Title: Rattus norvegicus Ophn1 (Oligophrenin-1)

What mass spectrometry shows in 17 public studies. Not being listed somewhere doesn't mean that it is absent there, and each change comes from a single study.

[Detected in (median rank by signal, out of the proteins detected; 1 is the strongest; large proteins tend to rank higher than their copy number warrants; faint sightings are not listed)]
* cardiomyocytes	#1400 of 5500 (1 study)
* frontal cortex	#1800 of 6700 (1 study)
* lateral septum	#1900 of 3800 (1 study)
* neurointermediate lobe of pituitary	#3300 of 7800 (1 study)
* spinal cord	#3100 of 6200 (3 studies, 3100 to 3900)
* hippocampus	#3400 of 6800 (4 studies, 2900 to 4400)
* brain	#3300 of 6100 (2 studies, 2500 to 4100)
* cerebellum molecular layer	#3100 of 5100 (1 study)
* INS-1E cells	#5000 of 10000 (1 study)

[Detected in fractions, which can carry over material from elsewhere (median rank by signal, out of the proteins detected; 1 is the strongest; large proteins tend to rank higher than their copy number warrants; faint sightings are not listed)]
* frontal cortex, synaptosomes	#1800 of 6700 (1 study)

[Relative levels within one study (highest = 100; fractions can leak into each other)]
* fractions of INS-1E cells: cytoplasm 100, whole 62, membranes 59, nucleus 26

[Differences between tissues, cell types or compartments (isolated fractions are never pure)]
* nucleus vs total lysate [Rattus norvegicus INS-1E cells]: 2.5-fold lower (n=3)

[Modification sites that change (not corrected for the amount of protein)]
* S652 phosphorylation (P0CAX5): cyclosporine A (3 days) vs saline vehicle [kidney of Wistar rats]: 2.2-fold higher (n=4)
* S652 phosphorylation (P0CAX5): cyclosporine A (3 weeks) vs saline vehicle [kidney of Wistar rats]: 1.5-fold higher (n=4)
* S792 phosphorylation (P0CAX5): thapsigargin vs untreated [differentiated rat L6 myotubes]: 10-fold higher (n=4)